tal1 Transaldolase 1, Streptomyces coelicolor

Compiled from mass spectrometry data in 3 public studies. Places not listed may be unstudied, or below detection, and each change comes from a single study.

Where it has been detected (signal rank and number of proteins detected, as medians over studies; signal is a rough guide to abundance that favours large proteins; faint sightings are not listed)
• cultured cells — rank 520 of 1800 (2 studies, 170 to 880)

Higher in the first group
• strain 2H1A vs wild type, in Streptomyces coelicolor colonies grown on SFM agar: 2.8× (n=3)
• strain 2H1I vs wild type, in Streptomyces coelicolor colonies grown on SFM agar: 3.9× (n=3)
• strain 8H1B vs wild type, in Streptomyces coelicolor colonies grown on SFM agar: 5× (n=3)
• strain 9H1A vs wild type, in Streptomyces coelicolor colonies grown on SFM agar: 6.5× (n=3)
• strain 9H1B vs wild type, in Streptomyces coelicolor colonies grown on SFM agar: 4.1× (n=3)

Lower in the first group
• 41 h vs 29 h after inoculation (after vs before phosphate depletion), in mycelium of Streptomyces coelicolor M145 from batch fermentations: 1.5× (n=3)
• 65 h vs 33 h after inoculation (after vs before phosphate depletion), in mycelium of Streptomyces coelicolor M1152 from batch fermentations: 1.7× (n=3)